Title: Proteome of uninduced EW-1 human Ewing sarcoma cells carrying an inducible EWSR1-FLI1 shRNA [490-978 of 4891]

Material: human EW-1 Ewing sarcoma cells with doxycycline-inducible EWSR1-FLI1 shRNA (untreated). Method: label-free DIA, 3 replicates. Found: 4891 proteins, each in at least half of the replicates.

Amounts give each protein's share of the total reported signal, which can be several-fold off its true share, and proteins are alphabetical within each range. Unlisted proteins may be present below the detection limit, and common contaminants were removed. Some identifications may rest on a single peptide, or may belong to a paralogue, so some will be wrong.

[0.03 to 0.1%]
- ACAT1, Acetyl-CoA acetyltransferase, mitochondrial
- ACOT7, Cytosolic acyl coenzyme A thioester hydrolase
- ACTA1, Actin, alpha skeletal muscle
- ACTR2, Actin-related protein 2
- ADAR, Double-stranded RNA-specific adenosine deaminase
- ADH5, Alcohol dehydrogenase class-3
- AHNAK, Neuroblast differentiation-associated protein AHNAK
- AIFM1, Apoptosis-inducing factor 1, mitochondrial
- AIMP2, Aminoacyl tRNA synthase complex-interacting multifunctional protein 2
- AK2, Adenylate kinase 2, mitochondrial
- ALDH9A1, 4-trimethylaminobutyraldehyde dehydrogenase
- ALDOC, Fructose-bisphosphate aldolase C
- ANP32B, Acidic leucine-rich nuclear phosphoprotein 32 family member B
- AP2B1, AP-2 complex subunit beta
- API5, Apoptosis inhibitor 5
- ARHGAP17, Rho GTPase-activating protein 17
- ATXN10, Ataxin-10
- BASP1, Brain acid soluble protein 1
- BSG, Basigin
- CARS2, Probable cysteine--tRNA ligase, mitochondrial
- CBR1, Carbonyl reductase [NADPH] 1
- CD99, CD99 antigen
- CLIC4, Chloride intracellular channel protein 4
- CNDP2, Cytosolic non-specific dipeptidase
- COPB2, Coatomer subunit beta'
- DDOST, Dolichyl-diphosphooligosaccharide--protein glycosyltransferase 48 kDa subunit
- DDX18, ATP-dependent RNA helicase DDX18
- DDX3X, ATP-dependent RNA helicase DDX3X
- DERL1, Derlin-1
- DGAT1, Diacylglycerol O-acyltransferase 1
- DIAPH1, Protein diaphanous homolog 1
- DNAJB1, DnaJ homolog subfamily B member 1
- DNM1L, Dynamin-1-like protein
- DNMT1, DNA (cytosine-5)-methyltransferase 1
- DYNC1I2, Cytoplasmic dynein 1 intermediate chain 2
- DYNC2H1, Cytoplasmic dynein 2 heavy chain 1
- EIF3F, Eukaryotic translation initiation factor 3 subunit F
- EIF3H, Eukaryotic translation initiation factor 3 subunit H
- EIF3M, Eukaryotic translation initiation factor 3 subunit M
- EIF5B, Eukaryotic translation initiation factor 5B
- ELAVL1, ELAV-like protein 1
- ELP3, Elongator complex protein 3
- FARSB, Phenylalanine--tRNA ligase beta subunit
- FAU, Ubiquitin-like FUBI-ribosomal protein eS30 fusion protein
- FEN1, Flap endonuclease 1
- FLNB, Filamin-B
- G3BP2, Ras GTPase-activating protein-binding protein 2
- GFPT1, Glutamine--fructose-6-phosphate aminotransferase [isomerizing] 1
- GLO1, Lactoylglutathione lyase
- GLOD4, Glyoxalase domain-containing protein 4
- GLRX3, Glutaredoxin-3
- GSR, Glutathione reductase, mitochondrial
- GTPBP4, GTP-binding protein 4
- H3-3A, Histone H3.3
- HDGF, Hepatoma-derived growth factor
- HMGB2, High mobility group protein B2
- HMGCS1, Hydroxymethylglutaryl-CoA synthase, cytoplasmic
- HNRNPAB, Heterogeneous nuclear ribonucleoprotein A/B
- HSD17B10, 3-hydroxyacyl-CoA dehydrogenase type-2
- HSD17B4, Peroxisomal multifunctional enzyme type 2
- ISYNA1, Inositol-3-phosphate synthase 1
- KPNA4, Importin subunit alpha-3
- LARP1, La-related protein 1
- LMAN1, Protein ERGIC-53
- LRRC47, Leucine-rich repeat-containing protein 47
- MAP1B, Microtubule-associated protein 1B
- MAP4, Microtubule-associated protein 4
- MAPT, Microtubule-associated protein tau
- MAT2B, Methionine adenosyltransferase 2 subunit beta
- MDN1, Midasin
- METAP2, Methionine aminopeptidase 2
- MIF, Macrophage migration inhibitory factor
- MKI67, Proliferation marker protein Ki-67
- MSH2, DNA mismatch repair protein Msh2
- MSH6, DNA mismatch repair protein Msh6
- MTDH, Protein LYRIC
- MTREX, Exosome RNA helicase MTR4
- MYH10, Myosin-10
- NIT2, Omega-amidase NIT2
- NLN, Neurolysin, mitochondrial
- NME1, Nucleoside diphosphate kinase A
- NNT, NAD(P) transhydrogenase, mitochondrial
- NOLC1, Nucleolar and coiled-body phosphoprotein 1
- NOP58, Nucleolar protein 58
- NSUN2, RNA cytosine C(5)-methyltransferase NSUN2
- NUP155, Nuclear pore complex protein Nup155
- OTUD4, OTU domain-containing protein 4
- PAFAH1B1, Platelet-activating factor acetylhydrolase IB subunit beta
- PAK2, Serine/threonine-protein kinase PAK 2
- PARK7, Parkinson disease protein 7
- PGLS, 6-phosphogluconolactonase
- PLD3, 5'-3' exonuclease PLD3
- PRMT1, Protein arginine N-methyltransferase 1
- PSMA4, Proteasome subunit alpha type-4
- PSMB1, Proteasome subunit beta type-1
- PSMC5, 26S proteasome regulatory subunit 8
- PSMD12, 26S proteasome non-ATPase regulatory subunit 12
- PSMD13, 26S proteasome non-ATPase regulatory subunit 13
- PSMD3, 26S proteasome non-ATPase regulatory subunit 3
- PSMD8, 26S proteasome non-ATPase regulatory subunit 8
- RANBP1, Ran-specific GTPase-activating protein
- RANBP2, E3 SUMO-protein ligase RanBP2
- RBBP4, Histone-binding protein RBBP4
- RBM14, RNA-binding protein 14
- RBM46, Probable RNA-binding protein 46
- RDX, Radixin
- RHOT1, Mitochondrial Rho GTPase 1
- RIPOR1, Rho family-interacting cell polarization regulator 1
- RPL29, Large ribosomal subunit protein eL29
- RPL35, Large ribosomal subunit protein uL29
- RPL38, Large ribosomal subunit protein eL38
- RPLP0, Large ribosomal subunit protein uL10
- RPLP1, Large ribosomal subunit protein P1
- RPS24, Small ribosomal subunit protein eS24
- RRM1, Ribonucleoside-diphosphate reductase large subunit
- RRP12, RRP12-like protein
- SAE1, SUMO-activating enzyme subunit 1
- SCRIB, Protein scribble homolog
- SEC22B, Vesicle-trafficking protein SEC22b
- SEC31A, Protein transport protein Sec31A
- SF1, Splicing factor 1
- SMC1A, Structural maintenance of chromosomes protein 1A
- SNRNP70, U1 small nuclear ribonucleoprotein 70 kDa
- SNRPD1, Small nuclear ribonucleoprotein Sm D1
- SNRPE, Small nuclear ribonucleoprotein E
- SRRM2, Serine/arginine repetitive matrix protein 2
- SRRT, Serrate RNA effector molecule homolog
- SRSF3, Serine/arginine-rich splicing factor 3
- SRSF7, Serine/arginine-rich splicing factor 7
- STAU1, Double-stranded RNA-binding protein Staufen homolog 1
- STRAP, Serine-threonine kinase receptor-associated protein
- TARDBP, TAR DNA-binding protein 43
- TATDN1, Deoxyribonuclease TATDN1
- TMPO, Lamina-associated polypeptide 2, isoform alpha
- TOMM40, Mitochondrial import receptor subunit TOM40 homolog
- TOMM70, Mitochondrial import receptor subunit TOM70
- TRA2B, Transformer-2 protein homolog beta
- TRAPPC12, Trafficking protein particle complex subunit 12
- TRIM4, E3 ubiquitin-protein ligase TRIM4
- TSR1, Pre-rRNA-processing protein TSR1 homolog
- TTLL12, Tubulin--tyrosine ligase-like protein 12
- TUBA8, Tubulin alpha-8 chain
- TXNRD1, Thioredoxin reductase 1, cytoplasmic
- UGDH, UDP-glucose 6-dehydrogenase
- UPF1, Regulator of nonsense transcripts 1
- UQCRC1, Cytochrome b-c1 complex subunit 1, mitochondrial
- USO1, General vesicular transport factor p115
- VPS13A, Intermembrane lipid transfer protein VPS13A
- VPS35, Vacuolar protein sorting-associated protein 35
- YBX3, Y-box-binding protein 3
- ZC3H15, Zinc finger CCCH domain-containing protein 15

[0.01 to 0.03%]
- ABCF2, ATP-binding cassette sub-family F member 2
- ACAA2, 3-ketoacyl-CoA thiolase, mitochondrial
- ACAT2, Acetyl-CoA acetyltransferase, cytosolic
- ACIN1, Apoptotic chromatin condensation inducer in the nucleus
- ACSL3, Fatty acid CoA ligase Acsl3
- ACTL6A, Actin-like protein 6A
- ACTN1, Alpha-actinin-1
- ACTR1A, Alpha-centractin
- ADSS2, Adenylosuccinate synthetase isozyme 2
- AHCTF1, Protein ELYS
- AIMP1, Aminoacyl tRNA synthase complex-interacting multifunctional protein 1
- AK3, GTP:AMP phosphotransferase AK3, mitochondrial
- AKAP9, A-kinase anchor protein 9
- AKR1B1, Aldo-keto reductase family 1 member B1
- ANP32A, Acidic leucine-rich nuclear phosphoprotein 32 family member A
- ANP32E, Acidic leucine-rich nuclear phosphoprotein 32 family member E
- ANXA7, Annexin A7
- AP1B1, AP-1 complex subunit beta-1
- AP2A2, AP-2 complex subunit alpha-2
- AP2M1, AP-2 complex subunit mu
- AP3B1, AP-3 complex subunit beta-1
- APMAP, Adipocyte plasma membrane-associated protein
- APRT, Adenine phosphoribosyltransferase
- ARCN1, Coatomer subunit delta
- ARPC2, Actin-related protein 2/3 complex subunit 2
- ARPC4, Actin-related protein 2/3 complex subunit 4
- ARSA, Arylsulfatase A
- ASNS, Asparagine synthetase [glutamine-hydrolyzing]
- ATAD2, ATPase family AAA domain-containing protein 2
- ATL3, Atlastin-3
- ATM, Serine-protein kinase ATM
- ATP5F1C, ATP synthase F(1) complex subunit gamma, mitochondrial
- ATP5PO, ATP synthase peripheral stalk subunit OSCP, mitochondrial
- ATP6V1A, V-type proton ATPase catalytic subunit A
- ATP6V1B2, V-type proton ATPase subunit B, brain isoform
- ATXN2L, Ataxin-2-like protein
- BAG6, Large proline-rich protein BAG6
- BAZ1B, Tyrosine-protein kinase BAZ1B
- BBS9, Protein PTHB1
- BCLAF1, Bcl-2-associated transcription factor 1
- BLOC1S6, Biogenesis of lysosome-related organelles complex 1 subunit 6
- BOP1, Ribosome biogenesis protein BOP1
- BRIX1, Ribosome biogenesis protein BRX1 homolog
- BUB3, Mitotic checkpoint protein BUB3
- BZW1, eIF5-mimic protein 2
- BZW2, eIF5-mimic protein 1
- CALM1, Calmodulin
- CAV1, Caveolin-1
- CCAR1, Cell division cycle and apoptosis regulator protein 1
- CDC37, Hsp90 co-chaperone Cdc37
- CEP135, Centrosomal protein of 135 kDa
- CHD6, Chromodomain-helicase-DNA-binding protein 6
- CHORDC1, Cysteine and histidine-rich domain-containing protein 1
- CIRBP, Cold-inducible RNA-binding protein
- CKAP4, Cytoskeleton-associated protein 4
- CLPTM1, Putative lipid scramblase CLPTM1
- CLPX, ATP-dependent clpX-like chaperone, mitochondrial
- COL14A1, Collagen alpha-1(XIV) chain
- COL15A1, Collagen alpha-1(XV) chain
- COMT, Catechol O-methyltransferase
- COPG1, Coatomer subunit gamma-1
- CORO1C, Coronin-1C
- COX4I1, Cytochrome c oxidase subunit 4 isoform 1, mitochondrial
- CPNE1, Copine-1
- CPNE3, Copine-3
- CSNK2B, Casein kinase II subunit beta
- CTNND1, Catenin delta-1
- CYB5B, Cytochrome b5 type B
- CYB5R3, NADH-cytochrome b5 reductase 3
- CYC1, Cytochrome c1, heme protein, mitochondrial
- CYCS, Cytochrome c
- DBR1, Lariat debranching enzyme
- DCTN1, Dynactin subunit 1
- DCTN3, Dynactin subunit 3
- DDX23, Probable ATP-dependent RNA helicase DDX23
- DDX24, ATP-dependent RNA helicase DDX24
- DDX27, Probable ATP-dependent RNA helicase DDX27
- DDX39A, ATP-dependent RNA helicase DDX39A
- DDX42, ATP-dependent RNA helicase DDX42
- DDX47, Probable ATP-dependent RNA helicase DDX47
- DECR1, 2,4-dienoyl-CoA reductase [(3E)-enoyl-CoA-producing], mitochondrial
- DHX16, Pre-mRNA-splicing factor ATP-dependent RNA helicase DHX16
- DKC1, H/ACA ribonucleoprotein complex subunit DKC1
- DLAT, Dihydrolipoyllysine-residue acetyltransferase component of pyruvate dehydrogenase complex, mitochondrial
- DLST, Dihydrolipoyllysine-residue succinyltransferase component of 2-oxoglutarate dehydrogenase complex, mitochondrial
- DNAJA2, DnaJ homolog subfamily A member 2
- DOCK5, Dedicator of cytokinesis protein 5
- DPP3, Dipeptidyl peptidase 3
- DSTN, Destrin
- DYNC1LI1, Cytoplasmic dynein 1 light intermediate chain 1
- DYNC1LI2, Cytoplasmic dynein 1 light intermediate chain 2
- DYNLL1, Dynein light chain 1, cytoplasmic
- EBNA1BP2, Probable rRNA-processing protein EBP2
- ECHS1, Enoyl-CoA hydratase, mitochondrial
- ECPAS, Proteasome adapter and scaffold protein ECM29
- EDC4, Enhancer of mRNA-decapping protein 4
- EIF3J, Eukaryotic translation initiation factor 3 subunit J
- EIF4A2, Eukaryotic initiation factor 4A-II
- EIF4B, Eukaryotic translation initiation factor 4B
- ELP1, Elongator complex protein 1
- EMC1, ER membrane protein complex subunit 1
- ERAL1, GTPase Era, mitochondrial
- ERP29, Endoplasmic reticulum resident protein 29
- ERP44, Endoplasmic reticulum resident protein 44
- ESYT1, Extended synaptotagmin-1
- EWSR1, RNA-binding protein EWS
- EXOSC10, Exosome complex component 10
- FAM167B, Protein FAM167B
- FARSA, Phenylalanine--tRNA ligase alpha subunit
- FCF1, rRNA-processing protein FCF1 homolog
- FDFT1, Squalene synthase
- FDPS, Farnesyl pyrophosphate synthase
- FECH, Ferrochelatase, mitochondrial
- FKBP3, Peptidyl-prolyl cis-trans isomerase FKBP3
- FNBP1, Formin-binding protein 1
- FTSJ3, pre-rRNA 2'-O-ribose RNA methyltransferase FTSJ3
- FUBP3, Far upstream element-binding protein 3
- FXR1, RNA-binding protein FXR1
- GBF1, Golgi-specific brefeldin A-resistance guanine nucleotide exchange factor 1
- GDI1, Rab GDP dissociation inhibitor alpha
- GEMIN5, Gem-associated protein 5
- GLS, Glutaminase kidney isoform, mitochondrial
- GNL3, Guanine nucleotide-binding protein-like 3
- GOT1, Aspartate aminotransferase, cytoplasmic
- GRSF1, G-rich sequence factor 1
- GSN, Gelsolin
- GSPT1, Eukaryotic peptide chain release factor GTP-binding subunit ERF3A
- GTF3C4, General transcription factor 3C polypeptide 4
- H3C15, Histone H3.2
- HADH, Hydroxyacyl-coenzyme A dehydrogenase, mitochondrial
- HARS1, Histidine--tRNA ligase, cytoplasmic
- HAT1, Histone acetyltransferase type B catalytic subunit
- HCFC1, Host cell factor 1
- HDAC1, Histone deacetylase 1
- HDAC2, Histone deacetylase 2
- HEATR1, HEAT repeat-containing protein 1
- HIP1R, Huntingtin-interacting protein 1-related protein
- HK1, Hexokinase-1
- HK2, Hexokinase-2
- HM13, Signal peptide peptidase
- HNRNPH3, Heterogeneous nuclear ribonucleoprotein H3
- HOXC10, Homeobox protein Hox-C10
- HSP90AA4P, Putative heat shock protein HSP 90-alpha A4
- IARS2, Isoleucine--tRNA ligase, mitochondrial
- IDE, Insulin-degrading enzyme
- IMPDH2, Inosine-5'-monophosphate dehydrogenase 2
- INTS15, Integrator complex subunit 15
- IPO4, Importin-4
- ITGB1, Integrin beta-1
- KDM1A, Lysine-specific histone demethylase 1A
- KTN1, Kinectin
- LAP3, Cytosol aminopeptidase
- LETM1, Mitochondrial proton/calcium exchanger protein
- LRATD2, Protein LRATD2
- LRRFIP2, Leucine-rich repeat flightless-interacting protein 2
- LUC7L2, Putative RNA-binding protein Luc7-like 2
- MACF1, Microtubule-actin cross-linking factor 1, isoforms 1/2/3/4/5
- MACROH2A2, Core histone macro-H2A.2
- MAN2C1, Alpha-mannosidase 2C1
- MARCKS, Myristoylated alanine-rich C-kinase substrate
- MARCKSL1, MARCKS-related protein
- MDC1, Mediator of DNA damage checkpoint protein 1
- MINPP1, Multiple inositol polyphosphate phosphatase 1
- MMS22L, Protein MMS22-like
- MRTO4, mRNA turnover protein 4 homolog
- MT-CO2, Cytochrome c oxidase subunit 2
- MTA2, Metastasis-associated protein MTA2
- MTHFD2, Bifunctional methylenetetrahydrofolate dehydrogenase/cyclohydrolase, mitochondrial
- MYO1C, Unconventional myosin-Ic
- MYO7A, Unconventional myosin-VIIa
- NADSYN1, Glutamine-dependent NAD(+) synthetase
- NAMPT, Nicotinamide phosphoribosyltransferase
- NAP1L4, Nucleosome assembly protein 1-like 4
- NCAPD2, Condensin complex subunit 1
- NCBP1, Nuclear cap-binding protein subunit 1
- NCF2, Neutrophil cytosol factor 2
- NCKAP1, Nck-associated protein 1
- NDUFA12, NADH dehydrogenase [ubiquinone] 1 alpha subcomplex subunit 12
- NDUFS1, NADH-ubiquinone oxidoreductase 75 kDa subunit, mitochondrial
- NDUFS2, NADH dehydrogenase [ubiquinone] iron-sulfur protein 2, mitochondrial
- NOSIP, Nitric oxide synthase-interacting protein
- NPEPPS, Puromycin-sensitive aminopeptidase
- NPLOC4, Nuclear protein localization protein 4 homolog
- NSF, Vesicle-fusing ATPase
- NSFL1C, NSFL1 cofactor p47
- NUDCD1, NudC domain-containing protein 1
- NUDT21, Cleavage and polyadenylation specificity factor subunit 5
- NUDT5, ADP-sugar pyrophosphatase
- NUP133, Nuclear pore complex protein Nup133
- NUP205, Nuclear pore complex protein Nup205
- NUP62, Nuclear pore glycoprotein p62
- NUP98, Nuclear pore complex protein Nup98-Nup96
- OAT, Ornithine aminotransferase, mitochondrial
- OGDH, 2-oxoglutarate dehydrogenase complex component E1
- OPA1, Dynamin-like GTPase OPA1, mitochondrial
- OTUB1, Ubiquitin thioesterase OTUB1
- PAFAH1B2, Platelet-activating factor acetylhydrolase IB subunit alpha2
- PAPSS1, Bifunctional 3'-phosphoadenosine 5'-phosphosulfate synthase 1
- PBK, Lymphokine-activated killer T-cell-originated protein kinase
- PCM1, Pericentriolar material 1 protein
- PDHA1, Pyruvate dehydrogenase E1 component subunit alpha, somatic form, mitochondrial
- PDHB, Pyruvate dehydrogenase E1 component subunit beta, mitochondrial
- PDLIM5, PDZ and LIM domain protein 5
- PDS5A, Sister chromatid cohesion protein PDS5 homolog A
- PELP1, Proline-, glutamic acid- and leucine-rich protein 1
- PES1, Pescadillo homolog
- PFKL, ATP-dependent 6-phosphofructokinase, liver type
- PFKM, ATP-dependent 6-phosphofructokinase, muscle type
- PFN2, Profilin-2
- PGAM4, Probable phosphoglycerate mutase 4
- PGAM5, Serine/threonine-protein phosphatase PGAM5, mitochondrial
- PGM1, Phosphoglucomutase-1
- PGM2, Phosphopentomutase
- PGRMC1, Membrane-associated progesterone receptor component 1
- PHYHD1, Phytanoyl-CoA dioxygenase domain-containing protein 1
- PKP4, Plakophilin-4
- PLAA, Phospholipase A-2-activating protein
- PLCB4, 1-phosphatidylinositol 4,5-bisphosphate phosphodiesterase beta-4
- PLCD1, 1-phosphatidylinositol 4,5-bisphosphate phosphodiesterase delta-1
- PLS3, Plastin-3
- PNN, Pinin
- PNPT1, Polyribonucleotide nucleotidyltransferase 1, mitochondrial
- POLR2B, DNA-directed RNA polymerase II subunit RPB2
- POP1, Ribonucleases P/MRP protein subunit POP1
- PPM1G, Protein phosphatase 1G
- PRDX4, Peroxiredoxin-4
- PRRC2C, Protein PRRC2C
- PSIP1, PC4 and SFRS1-interacting protein
- PSMA3, Proteasome subunit alpha type-3
- PSMA5, Proteasome subunit alpha type-5
- PSMA7, Proteasome subunit alpha type-7
- PSMB2, Proteasome subunit beta type-2
- PSMB3, Proteasome subunit beta type-3
- PSMB4, Proteasome subunit beta type-4
- PSMB5, Proteasome subunit beta type-5
- PSMD11, 26S proteasome non-ATPase regulatory subunit 11
- PSMD14, 26S proteasome non-ATPase regulatory subunit 14
- PSMD4, 26S proteasome non-ATPase regulatory subunit 4
- PSMD6, 26S proteasome non-ATPase regulatory subunit 6
- PSPC1, Paraspeckle component 1
- PUF60, Poly(U)-binding-splicing factor PUF60
- PYGB, Glycogen phosphorylase, brain form
- RAB7A, Ras-related protein Rab-7a
- RALGPS2, Ras-specific guanine nucleotide-releasing factor RalGPS2
- RBBP7, Histone-binding protein RBBP7
- RBM12, RNA-binding protein 12
- RBM25, RNA-binding protein 25
- RBM28, RNA-binding protein 28
- RBM3, RNA-binding protein 3
- RBM39, RNA-binding protein 39
- RBM8A, RNA-binding protein 8A
- REM1, GTP-binding protein REM 1
- RIF1, Telomere-associated protein RIF1
- RNPEP, Aminopeptidase B
- RNPS1, RNA-binding protein with serine-rich domain 1
- RPAP3, RNA polymerase II-associated protein 3
- RPL34, Large ribosomal subunit protein eL34
- RPLP2, Large ribosomal subunit protein P2
- RRP1B, Ribosomal RNA processing protein 1 homolog B
- RRS1, Ribosome biogenesis regulatory protein homolog
- RTRAF, RNA transcription, translation and transport factor protein
- SACS, Sacsin
- SAFB, Scaffold attachment factor B1
- SAR1A, Small COPII coat GTPase SAR1A
- SARS1, Serine--tRNA ligase, cytoplasmic
- SART1, U4/U6.U5 tri-snRNP-associated protein 1
- SART3, Spliceosome associated factor 3, U4/U6 recycling protein
- SEC24C, Protein transport protein Sec24C
- SF3A3, Splicing factor 3A subunit 3
- SFXN1, Sideroflexin-1
- SKP1, S-phase kinase-associated protein 1
- SLC25A11, Mitochondrial 2-oxoglutarate/malate carrier protein
- SLC25A5, ADP/ATP translocase 2
- SMARCA5, SWI/SNF-related matrix-associated actin-dependent regulator of chromatin subfamily A member 5
- SMARCC1, SWI/SNF complex subunit SMARCC1
- SMC2, Structural maintenance of chromosomes protein 2
- SMCHD1, Structural maintenance of chromosomes flexible hinge domain-containing protein 1
- SMU1, WD40 repeat-containing protein SMU1
- SNRNP40, U5 small nuclear ribonucleoprotein 40 kDa protein
- SNRPA1, U2 small nuclear ribonucleoprotein A'
- SRM, Spermidine synthase
- SRP14, Signal recognition particle 14 kDa protein
- SRP54, Signal recognition particle subunit SRP54
- SRP72, Signal recognition particle subunit SRP72
- SRSF6, Serine/arginine-rich splicing factor 6
- SSR1, Translocon-associated protein subunit alpha
- SSR4, Translocon-associated protein subunit delta
- STAT1, Signal transducer and activator of transcription 1-alpha/beta
- STRBP, Spermatid perinuclear RNA-binding protein
- SUB1, Activated RNA polymerase II transcriptional coactivator p15
- SUGT1, Protein SGT1 homolog
- SUPT5H, Transcription elongation factor SPT5
- SUPT6H, Transcription elongation factor SPT6
- SURF4, Surfeit locus protein 4
- SYNE2, Nesprin-2
- TAGLN2, Transgelin-2
- TBRG4, FAST kinase domain-containing protein 4
- TCOF1, Treacle protein
- THOP1, Thimet oligopeptidase
- TIMM44, Mitochondrial import inner membrane translocase subunit TIM44
- TMED10, Transmembrane emp24 domain-containing protein 10
- TMEM63A, Mechanosensitive cation channel TMEM63A
- TOMM22, Mitochondrial import receptor subunit TOM22 homolog
- TOP2A, DNA topoisomerase 2-alpha
- TOP2B, DNA topoisomerase 2-beta
- TP53, Cellular tumor antigen p53
- TP53BP1, TP53-binding protein 1
- TPM3, Tropomyosin alpha-3 chain
- TPP2, Tripeptidyl-peptidase 2
- TRIP12, E3 ubiquitin-protein ligase TRIP12
- TRMT10C, tRNA methyltransferase 10 homolog C
- TSFM, Elongation factor Ts, mitochondrial
- TSN, Translin
- TUBA4A, Tubulin alpha-4A chain
- TUBB4B, Tubulin beta-4B chain
- TWF1, Twinfilin-1
- TXNL1, Thioredoxin-like protein 1
- U2SURP, U2 snRNP-associated SURP motif-containing protein
- UBAP2L, Ubiquitin-associated protein 2-like
- UBE2I, SUMO-conjugating enzyme UBC9
- UBE2K, Ubiquitin-conjugating enzyme E2 K
- UBE2N, Ubiquitin-conjugating enzyme E2 N
- UBTF, Nucleolar transcription factor 1
- UHRF1, E3 ubiquitin-protein ligase UHRF1
- UQCRC2, Cytochrome b-c1 complex subunit 2, mitochondrial
- USP7, Ubiquitin carboxyl-terminal hydrolase 7
- UTS2, Urotensin-2
- VAPA, Vesicle-associated membrane protein-associated protein A
- VRK1, Serine/threonine-protein kinase VRK1
- WDR3, WD repeat-containing protein 3
- WDR43, WD repeat-containing protein 43
- XPO5, Exportin-5
- XPO7, Exportin-7
- XPOT, Exportin-T
- YME1L1, ATP-dependent zinc metalloprotease YME1L1
- ZC3HAV1, Zinc finger CCCH-type antiviral protein 1
- ZFR, Zinc finger RNA-binding protein
- ZFYVE19, Abscission/NoCut checkpoint regulator